SAN1 (Protein SAN1) in Saccharomyces cerevisiae

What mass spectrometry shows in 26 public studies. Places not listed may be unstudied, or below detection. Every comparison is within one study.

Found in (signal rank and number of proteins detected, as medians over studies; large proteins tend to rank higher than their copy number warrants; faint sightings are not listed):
- cultured cells [no. 2000 of 3800 (23 studies, middle half 1800 to 2400)]

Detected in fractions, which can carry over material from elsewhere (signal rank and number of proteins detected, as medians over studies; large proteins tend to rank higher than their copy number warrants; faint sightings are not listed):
- cultured cells, chromatin [no. 670 of 4600 (1 study)]
- cultured cells, nucleus [no. 980 of 3400 (1 study)]

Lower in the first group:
- Zeocin vs untreated, in wild-type cells, in chromatin fraction of alpha-factor G1-arrested Saccharomyces cerevisiae cells: 2.1-fold (n=3)
- 2 h glycerol at 37°C vs glucose, wild type, in Saccharomyces cerevisiae BY4741 cells: 1.6-fold (n=4)

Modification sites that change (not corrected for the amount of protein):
- T111 phosphorylation (P22470): nitrogen starvation vs exponential growth, wild type, in Saccharomyces cerevisiae wild-type cells grown in synthetic dextrose complete medium: 2-fold lower (n=6)